# rRNA-processing protein EBP2 (orf19.11968), Candida albicans

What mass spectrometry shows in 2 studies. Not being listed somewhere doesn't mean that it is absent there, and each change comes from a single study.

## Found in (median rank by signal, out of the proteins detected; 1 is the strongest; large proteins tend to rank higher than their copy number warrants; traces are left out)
- cultured cells — #990 of 3300 (1 study)
- bone marrow-derived macrophages (Mus musculus with Candida albicans) — #4200 of 9300 (1 study)

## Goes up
- Spider medium vs YNB minimal medium, in Candida albicans SC5314 cells: 2.1-fold (n=4)